== dnajc10 (DnaJ homolog subfamily C member 10), Danio rerio ==

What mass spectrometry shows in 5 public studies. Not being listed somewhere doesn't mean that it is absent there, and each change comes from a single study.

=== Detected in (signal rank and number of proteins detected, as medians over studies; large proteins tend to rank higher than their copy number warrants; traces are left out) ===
  sperm | #1100 of 4700 (1 study)
  PAC2 cells | #1900 of 6400 (1 study)
  embryo | #1500 of 3800 (1 study)
  liver | #3500 of 5200 (1 study)
  larval trunk | #4000 of 5700 (1 study)